xylA – Xylose isomerase in Bacteroides thetaiotaomicron

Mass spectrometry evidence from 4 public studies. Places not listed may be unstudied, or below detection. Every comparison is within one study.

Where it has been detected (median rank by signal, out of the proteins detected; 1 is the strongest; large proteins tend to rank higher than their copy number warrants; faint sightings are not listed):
cultured cells (Bacteroides thetaiotaomicron with Agathobacter rectalis) — rank 580 of 2000 (1 study)
cultured cells — rank 600 of 1900 (4 studies, 220 to 1100)

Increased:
egg-white protein vs glucose as sole carbon source — Bacteroides thetaiotaomicron VPI-5482 cultures in minimal medium — 2.3× (n=3)
mucin vs glucose as sole carbon source — Bacteroides thetaiotaomicron VPI-5482 cultures in minimal medium — 2.6× (n=3)
soy protein vs glucose as sole carbon source — Bacteroides thetaiotaomicron VPI-5482 cultures in minimal medium — 2.9× (n=3)

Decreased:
BT1221 (G6PDH) deletion vs wild type — whole cells of Bacteroides thetaiotaomicron VPI-5482 — 1.5× (n=6)